## TY1B-BL – Transposon Ty1-BL Gag-Pol polyprotein, Saccharomyces cerevisiae

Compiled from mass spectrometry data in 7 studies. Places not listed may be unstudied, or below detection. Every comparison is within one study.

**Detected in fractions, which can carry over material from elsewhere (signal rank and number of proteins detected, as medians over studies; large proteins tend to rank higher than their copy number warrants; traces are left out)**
• cultured cells, nucleus	no. 230 of 3400 (1 study)
• cultured cells, 24,000 g pellet	no. 320 of 3400 (1 study)
• cultured cells, 12,000 g pellet	no. 360 of 3600 (1 study)
• cultured cells, 78,000 g pellet	no. 500 of 2800 (1 study)
• cultured cells, 1,000 g pellet	no. 810 of 3900 (1 study)
• cultured cells, 6,000 g pellet	no. 910 of 4000 (1 study)
• cultured cells, 3,000 g pellet	no. 930 of 3900 (1 study)

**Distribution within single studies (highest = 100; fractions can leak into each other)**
• fractions of cultured cells: 24,000 g pellet 100, 12,000 g pellet 80, 1,000 g pellet 46, 3,000 g pellet 39, down to cytosol 1

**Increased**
• Saccharomyces cerevisiae cells; 2 h recovery vs YPE growth, wild type: 2.5x (n=3)

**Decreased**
• wild-type Saccharomyces cerevisiae cells grown in SCD medium; tunicamycin (4 h) vs untreated: quantified only in WT untreated (n=4)
• wild-type Saccharomyces cerevisiae cells grown in SCD medium; tunicamycin (4 h) vs untreated, in rpn4 deletion cells: 2.3x (n=4)
• soluble fraction of Saccharomyces cerevisiae cultures; 37 °C for 30 min then recovery at 25 °C vs 25 °C: 2.1x (n=3)
• soluble fraction of Saccharomyces cerevisiae cultures; 42 °C for 30 min then recovery at 25 °C vs 25 °C: 3.8x (n=3)
• Saccharomyces cerevisiae cells; strain YSy764 vs wild-type BY4741, both in SC medium: 1.8x (n=3)

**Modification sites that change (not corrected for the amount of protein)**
• S1093 phosphorylation (Q12490): Saccharomyces cerevisiae wild-type cells grown in synthetic dextrose complete medium; nitrogen starvation vs exponential growth, wild type: 1.6x lower (n=6)
• S1095 phosphorylation (Q12490): Saccharomyces cerevisiae wild-type cells grown in synthetic dextrose complete medium; nitrogen starvation vs exponential growth, wild type: 1.5x lower (n=6)
• S1105 phosphorylation (Q12490): Saccharomyces cerevisiae wild-type cells grown in synthetic dextrose complete medium; nitrogen starvation vs exponential growth, wild type: 2.3x lower (n=6)
• T1006 phosphorylation (Q12490): Saccharomyces cerevisiae wild-type cells grown in synthetic dextrose complete medium; nitrogen starvation vs exponential growth, wild type: 1.6x higher (n=6)